## Histone-lysine N-methyltransferase (Suv39h1l1), Rattus norvegicus

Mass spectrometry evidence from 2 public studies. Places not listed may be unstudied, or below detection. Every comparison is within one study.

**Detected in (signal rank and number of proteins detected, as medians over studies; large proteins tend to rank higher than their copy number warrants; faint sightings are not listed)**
• heart primordium — #2900 of 7200 (1 study)
• primitive heart tube — #4000 of 7100 (1 study)

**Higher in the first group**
• colonic epithelial cells isolated from male Wistar Munich rats; bile acid diet (1% w/w, 10 days) vs control diet: 1.5x (n=5)